# Protein transport protein Sec16A (SEC16A), Homo sapiens (entries 1 to 235 of 943)

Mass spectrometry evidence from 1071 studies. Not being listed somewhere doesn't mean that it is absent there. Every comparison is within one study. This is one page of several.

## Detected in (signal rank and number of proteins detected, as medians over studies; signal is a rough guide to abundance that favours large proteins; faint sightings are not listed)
- circulating osteoprogenitor cells | rank 51 of 2900 (1 study)
- head and neck squamous cell carcinoma tumor | rank 140 of 9200 (1 study)
- adipose-derived stem cells | rank 120 of 3100 (1 study)
- MCF7 and T47D cells | rank 220 of 7400 (1 study)
- D283 Med cells | rank 260 of 9600 (1 study)
- bone marrow mesenchymal progenitor cells | rank 180 of 3500 (1 study)
- K029A cells | rank 260 of 6600 (1 study)
- ABC-1 cells | rank 210 of 3300 (1 study)
- LS180 cells | rank 500 of 11000 (1 study)
- tumor | rank 430 of 6200 (1 study)
- NCI-H929 cells | rank 520 of 8500 (1 study)
- SNU-C5 cells (Homo sapiens with Escherichia coli) | rank 550 of 9100 (1 study)
- SNU-C5 cells | rank 520 of 8000 (1 study)
- ovarian clear cell carcinoma cells | rank 470 of 6100 (1 study)
- RERF-LC-KJ cells | rank 350 of 3300 (1 study)
- HCCLM3 cells | rank 490 of 5800 (1 study)
- testis | rank 490 of 5700 (1 study)
- SCC13 cells | rank 430 of 4400 (1 study)
- NCI-H1568 cells | rank 560 of 7200 (1 study)
- LM2 cells | rank 590 of 7400 (1 study)
- iPSC-derived retinal pigment epithelium | rank 600 of 7600 (1 study)
- BT-474 cells | rank 540 of 5800 (4 studies, 85 to 1200)
- GSC456 glioblastoma stem cells | rank 600 of 7000 (1 study)
- RC-K8 cells | rank 660 of 7800 (1 study)
- iPSC-derived neural cells | rank 680 of 8300 (1 study)
- HFFF-TERT fibroblasts (Homo sapiens with Human betaherpesvirus 5) | rank 630 of 7000 (2 studies, 540 to 710)
- HFFF2 cells (Homo sapiens with Human betaherpesvirus 5) | rank 620 of 6800 (1 study)
- MCF7-TR cells | rank 280 of 1300 (1 study)
- IGROV1 cells | rank 560 of 5200 (1 study)
- aortic smooth muscle cells | rank 570 of 5300 (1 study)
- pancreatic neuroendocrine neoplasm | rank 660 of 7000 (1 study)
- mammary xenograft tumor (Homo sapiens with Mus musculus) | rank 730 of 8100 (1 study)
- kidney tubules | rank 580 of 5000 (1 study)
- urothelial tumor cells | rank 500 of 3700 (1 study)
- iPSC-derived neuronal cells | rank 730 of 7600 (1 study)
- SNU-423 cells | rank 690 of 6600 (1 study)
- NIH:OVCAR-3 cells | rank 600 of 4900 (1 study)
- mesangial cells | rank 720 of 6800 (1 study)
- MDA-MB-231-LM2 cells | rank 660 of 5600 (1 study)
- THP-1 macrophages (Homo sapiens with Vaccinia virus) | rank 750 of 7200 (1 study)
- pleura | rank 660 of 5500 (1 study)
- JJN-3 cells | rank 820 of 8400 (1 study)
- A549 cells (Homo sapiens with Simian adenovirus Y25 with Severe acute respiratory syndrome coronavirus 2) | rank 710 of 6400 (1 study)
- KURAMOCHI cells | rank 640 of 5100 (1 study)
- giant cell tumor of bone cells | rank 760 of 7000 (1 study)
- LNCaP AI cells | rank 740 of 6700 (1 study)
- blood serum | rank 340 of 1300 (1 study)
- cancer cell lines | rank 770 of 6900 (2 studies, 620 to 920)
- urothelial cells (Homo sapiens with BK polyomavirus) | rank 820 of 7500 (1 study)
- T24 cells | rank 720 of 5700 (3 studies, 650 to 2600)
- urothelial cells | rank 830 of 7500 (1 study)
- cervical squamous cell carcinoma cells | rank 760 of 6300 (1 study)
- SK-BR-3 cells | rank 720 of 5600 (3 studies, 590 to 790)
- MDA-MB-468 cells | rank 730 of 5600 (5 studies, 570 to 1800)
- MEL202 R625G-DEG cells | rank 870 of 7900 (1 study)
- luminal progenitor cells | rank 750 of 5800 (1 study)
- HFFF2 cells | rank 810 of 6700 (1 study)
- cultured breast cell line | rank 820 of 6900 (1 study)
- bronchial epithelial cells (Homo sapiens with Severe acute respiratory syndrome coronavirus 2) | rank 730 of 5400 (1 study)
- QBI-293 cells | rank 840 of 7000 (1 study)
- bronchial epithelial cells (Homo sapiens with Severe acute respiratory syndrome-related coronavirus) | rank 750 of 5400 (1 study)
- fibroblasts (Homo sapiens with Human betaherpesvirus 5) | rank 850 of 6900 (1 study)
- BT-20 cells | rank 920 of 8100 (1 study)
- NALM-6 cells | rank 930 of 8100 (1 study)
- renal proximal tubular epithelial cells (Homo sapiens with BK polyomavirus) | rank 910 of 7500 (1 study)
- colorectal cancer organoids | rank 840 of 6300 (2 studies, 810 to 860)
- urothelial tumoroids | rank 660 of 3800 (1 study)
- renal proximal tubular epithelial cells | rank 930 of 7500 (1 study)
- Hep3B2.1-7 cells | rank 880 of 6600 (1 study)
- TIG-3 cells | rank 890 of 6700 (1 study)
- metastatic pancreatic ductal adenocarcinoma tumor | rank 910 of 7000 (1 study)
- HaCaT cells (Homo sapiens with Human alphaherpesvirus 1) | rank 830 of 5800 (1 study)
- BT-549 cells | rank 850 of 5900 (4 studies, 680 to 2000)
- lentoid bodies | rank 1000 of 8700 (1 study)
- 1321N1 cells | rank 1200 of 11000 (1 study)
- kidney tubular epithelial cells | rank 1100 of 9200 (1 study)
- ML-2 cells | rank 870 of 5800 (1 study)
- RKO cells | rank 830 of 5200 (9 studies, middle half 630 to 1100)
- HEK293A cells | rank 760 of 4400 (1 study)
- LS1034 cells | rank 1000 of 7900 (1 study)
- KBM-7 cells | rank 1000 of 7500 (1 study)
- mesenchymal stem cells | rank 940 of 6300 (3 studies, 380 to 1600)
- low-grade serous ovarian cancer cells | rank 700 of 3400 (1 study)
- SK-MEL-28 cells | rank 1300 of 11000 (1 study)
- NUGC-4 cells | rank 600 of 2300 (1 study)
- MAST109 cells | rank 1200 of 8700 (1 study)
- osteoblasts | rank 1100 of 7100 (1 study)
- osteosarcoma cells | rank 1100 of 7100 (1 study)
- Mast97 cells | rank 1200 of 8700 (1 study)
- spleen | rank 720 of 3200 (1 study)
- ES-2 cells | rank 880 of 4800 (1 study)
- OCI-Ly1 cells | rank 1100 of 7900 (1 study)
- TEX cells | rank 1100 of 6800 (1 study)
- VL-17A cells | rank 1000 of 6100 (1 study)
- Huh7 cells (Homo sapiens with MERS coronavirus) | rank 1100 of 6900 (1 study)
- bone marrow plasma cells | rank 920 of 4900 (2 studies, 310 to 1500)
- KM12 cells | rank 970 of 5500 (2 studies, 670 to 1300)
- KMS-34 cells | rank 900 of 4700 (1 study)
- HaCaT cells | rank 830 of 3900 (7 studies, 710 to 1900)
- exocrine pancreas | rank 1000 of 5800 (2 studies, 980 to 1000)
- LNCaP cells | rank 940 of 5000 (8 studies, middle half 490 to 1100)
- U-87 MG cells | rank 1100 of 7400 (3 studies, 1100 to 2600)
- VCaP cells | rank 1100 of 6300 (2 studies, 630 to 1500)
- OCI-AML3 cells | rank 880 of 4300 (3 studies, 850 to 2000)
- A-498 cells | rank 980 of 5300 (2 studies, 440 to 1500)
- HMC3 cells | rank 1200 of 8100 (2 studies, 910 to 1500)
- Huh7 cells (Homo sapiens with SARS coronavirus) | rank 1100 of 6500 (1 study)
- kidney tubulointerstitium | rank 1100 of 6800 (1 study)
- 22Rv1 cells | rank 970 of 5100 (8 studies, middle half 740 to 1200)
- OCI-AML2 cells | rank 990 of 5200 (2 studies, 950 to 1000)
- MD55A3 cells | rank 1200 of 7700 (1 study)
- HUVEC-CS cells | rank 1100 of 5900 (1 study)
- SCC61 cells | rank 800 of 3300 (1 study)
- fibroblasts (Homo sapiens with human cytomegalovirus) | rank 1100 of 6600 (1 study)
- embryoid bodies | rank 1200 of 7200 (1 study)
- valve interstitial cells | rank 1200 of 7600 (1 study)
- THP-1 macrophages | rank 1000 of 5200 (6 studies, 700 to 2900)
- KM12L4a cells | rank 1100 of 5600 (1 study)
- SW480 and SW620 cells | rank 870 of 3700 (1 study)
- CHP-212 cells | rank 630 of 1900 (1 study)
- EBC-1 cells | rank 1000 of 5000 (2 studies, 650 to 1400)
- MKN45 cells | rank 730 of 2400 (1 study)
- KYSE-270 cells | rank 1300 of 8300 (1 study)
- A549-hACE2 cells | rank 1200 of 6700 (1 study)
- SW1990 cells | rank 1300 of 7000 (1 study)
- colon organoids | rank 1100 of 5400 (2 studies, 860 to 1400)
- iPSC-derived astrocytes (Homo sapiens with JC polyomavirus) | rank 1300 of 7600 (1 study)
- prostate cancer organoids | rank 1300 of 7100 (1 study)
- fibroblasts (Homo sapiens with Murine respirovirus) | rank 1300 of 7300 (1 study)
- KGN cells | rank 1000 of 4600 (2 studies, 610 to 1400)
- A549-hACE2 cells (Homo sapiens with Severe acute respiratory syndrome coronavirus 2) | rank 1300 of 6700 (1 study)
- SKOV3-IP1 cells | rank 1200 of 6300 (1 study)
- Ewing sarcoma cells | rank 1300 of 7300 (1 study)
- Mono-Mac-6 cells | rank 1200 of 6000 (1 study)
- HFFF-TERT fibroblasts | rank 1300 of 6900 (2 studies, 900 to 1700)
- OCI-AML5 cells | rank 1200 of 5900 (1 study)
- blood outgrowth endothelial cells | rank 1400 of 8300 (1 study)
- T-ALL cells | rank 1400 of 7500 (1 study)
- Kasumi-1 cells | rank 1100 of 4500 (3 studies, 940 to 1200)
- pancreatic islets | rank 1100 of 4700 (3 studies, 450 to 1400)
- OVSAHO cells | rank 1100 of 5000 (1 study)
- MCF-7 cells | rank 1100 of 4800 (28 studies, middle half 750 to 1400)
- bone marrow mesenchymal stem cells | rank 1200 of 5500 (2 studies, 630 to 1700)
- LM3 cells | rank 1200 of 5300 (1 study)
- MFM223 and MDA-MB-231 cells | rank 1300 of 6900 (1 study)
- LGG275 astrocytoma cells | rank 1200 of 5300 (1 study)
- esophagus | rank 1100 of 4600 (4 studies, 1100 to 1900)
- CaOV3 cells | rank 1100 of 5000 (1 study)
- EOL-1 cells | rank 1200 of 5900 (1 study)
- SaOS-2 cells | rank 1300 of 7000 (1 study)
- pancreas | rank 960 of 3600 (6 studies, 550 to 1600)
- H226 cells | rank 910 of 3100 (1 study)
- OPM-2 cells | rank 1500 of 8100 (1 study)
- cardiac endothelial cells | rank 1500 of 8400 (1 study)
- HFFF-TERT fibroblasts (Homo sapiens with Vaccinia virus) | rank 1400 of 6900 (2 studies, 940 to 1800)
- H1944 cells | rank 840 of 2700 (1 study)
- SW1710 cells | rank 820 of 2500 (1 study)
- SKM-1 cells | rank 1300 of 6000 (1 study)
- medulloblastoma tumor | rank 1500 of 8300 (1 study)
- gastric cancer cell lines | rank 1400 of 7500 (1 study)
- THP-1 cells (Homo sapiens with Semliki Forest virus) | rank 1200 of 4900 (1 study)
- NCM460 cells | rank 610 of 1300 (1 study)
- KCNR cells | rank 1500 of 8700 (1 study)
- T47D cells | rank 1100 of 4800 (7 studies, 250 to 1700)
- endometrial organoids | rank 540 of 1100 (1 study)
- endothelial cells | rank 1100 of 4300 (1 study)
- BJ-5ta cells | rank 1300 of 6400 (1 study)
- NB1 cells | rank 1500 of 8300 (2 studies, 890 to 2100)
- LX-2 cells | rank 1400 of 7300 (2 studies)
- CD34+ hematopoietic stem/progenitor cells | rank 1400 of 7000 (1 study)
- honeycomb cyst airway | rank 1000 of 3500 (1 study)
- PNT1A cells | rank 1200 of 5300 (1 study)
- MOLT-4 cells | rank 1300 of 5600 (2 studies, 510 to 2000)
- dermal microvascular endothelial cells | rank 1400 of 6700 (2 studies, 1000 to 1700)
- kidney endothelial cells | rank 1600 of 8500 (1 study)
- lung endothelial cells | rank 1600 of 8500 (1 study)
- metastatic tumor | rank 780 of 2100 (1 study)
- SIG-M5 cells | rank 1300 of 5800 (1 study)
- 293T cells (Homo sapiens with Severe acute respiratory syndrome coronavirus 2) | rank 1500 of 7600 (1 study)
- brain endothelial cells | rank 1600 of 8500 (1 study)
- GAMG cells | rank 1400 of 7000 (2 studies, 1300 to 1600)
- glioblastoma cells | rank 1500 of 7200 (3 studies, 840 to 2100)
- liver endothelial cells | rank 1600 of 8400 (1 study)
- ovarian tumor | rank 1500 of 7300 (3 studies, 1300 to 2900)
- colon | rank 1200 of 4600 (4 studies, 270 to 2400)
- Ishikawa cells | rank 1400 of 6800 (1 study)
- Huh7 cells (Homo sapiens with Severe acute respiratory syndrome coronavirus 2) | rank 1300 of 5900 (2 studies, 1300 to 1400)
- GP2d cells | rank 1400 of 6200 (1 study)
- Huh7 cells | rank 1500 of 7300 (10 studies, middle half 1200 to 1900)
- 293T cells | rank 1500 of 7600 (1 study)
- UT-7 cells | rank 1300 of 5900 (1 study)
- HL-60 cells | rank 1300 of 5500 (4 studies, 760 to 1900)
- lung | rank 1300 of 5300 (6 studies, 900 to 3100)
- KM12C cells | rank 1500 of 6800 (1 study)
- bladder cancer cell lines | rank 1200 of 4900 (1 study)
- HFF-1 cells (Homo sapiens with Human betaherpesvirus 5) | rank 1300 of 5100 (1 study)
- H4 cells | rank 1300 of 5100 (1 study)
- LP-1 cells | rank 1600 of 8100 (1 study)
- KG-1a cells | rank 1400 of 6000 (1 study)
- Ewing sarcoma xenograft tumors (Homo sapiens with Mus musculus) | rank 1400 of 5600 (1 study)
- breast tumor | rank 1200 of 4100 (7 studies, 760 to 2300)
- MM6 cells | rank 1400 of 5900 (1 study)
- SUM159PT cells | rank 1400 of 5600 (5 studies, 670 to 3600)
- pericytes (Homo sapiens with Severe acute respiratory syndrome coronavirus 2) | rank 1500 of 6500 (1 study)
- pancreatic cancer cell lines | rank 1100 of 3500 (1 study)
- SK-MEL-2 cells | rank 1500 of 6600 (1 study)
- EA.hy926 cells | rank 1600 of 7900 (2 studies, 1300 to 2000)
- colorectal adenoma | rank 1300 of 5200 (2 studies, 1300 to 1400)
- nasal mucosa | rank 1200 of 4000 (1 study)
- myotubes | rank 1300 of 4800 (1 study)
- 1BR3-hTERT cells | rank 1600 of 7400 (1 study)
- SD-1 cells | rank 1400 of 5700 (1 study)
- PSN1 cells | rank 1800 of 8900 (1 study)
- 2-cell embryo | rank 1500 of 6100 (1 study)
- myoblasts | rank 1100 of 3400 (1 study)
- A2780 cells | rank 1600 of 7300 (3 studies, 800 to 2500)
- RS4;11 cells | rank 1400 of 5800 (1 study)
- peripheral blood mononuclear cells | rank 1500 of 6100 (4 studies, 860 to 3300)
- ALL-SIL cells | rank 1100 of 3300 (1 study)
- HUVEC | rank 1500 of 6300 (6 studies, 1100 to 2500)
- SK-OV-3 cells | rank 1300 of 4400 (4 studies, 790 to 1700)
- WPMY-1 cells | rank 1100 of 3100 (1 study)
- KM12SM cells | rank 1600 of 6700 (1 study)
- bronchoalveolar lavage fluid | rank 1100 of 3300 (2 studies)
- SW48 cells | rank 1100 of 3400 (1 study)
- hTERT RPE-1 cells | rank 1600 of 7100 (3 studies, 640 to 2000)
- pericytes (Homo sapiens with Human immunodeficiency virus 1 with Severe acute respiratory syndrome coronavirus 2) | rank 1500 of 6500 (1 study)
- N/TERT keratinocytes | rank 1300 of 4700 (1 study)
- DU145 cells | rank 1500 of 6200 (2 studies, 1200 to 1800)
- HFF-1 cells | rank 1400 of 5400 (3 studies, 1300 to 2300)
- DLD-1 cells | rank 1200 of 3800 (9 studies, middle half 1100 to 1200)
- PLB-985 cells | rank 1500 of 5900 (1 study)
- HBEC3-KT cells | rank 1300 of 4600 (1 study)
- MM.1S cells | rank 1500 of 5600 (8 studies, middle half 1300 to 1700)
- enteroids | rank 1500 of 6300 (1 study)